# Sus scrofa NP_001233132.1, ATP-dependent RNA helicase DDX3X

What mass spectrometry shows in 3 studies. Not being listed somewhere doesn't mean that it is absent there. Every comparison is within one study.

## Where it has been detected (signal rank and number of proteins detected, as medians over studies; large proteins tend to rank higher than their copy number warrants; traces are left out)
  muscle satellite cells	no. 620 of 2700 (1 study)
  skeletal muscle (upper arm)	no. 670 of 1600 (1 study)
  skeletal muscle	no. 750 of 1800 (2 studies, 730 to 770)
  skeletal muscle (thigh)	no. 770 of 1700 (1 study)
  heart	no. 800 of 1700 (1 study)

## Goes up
  DMD exon 52 deletion vs wild type, younger than 1 week [skeletal muscle of domestic pigs]: 1.7-fold (n=4)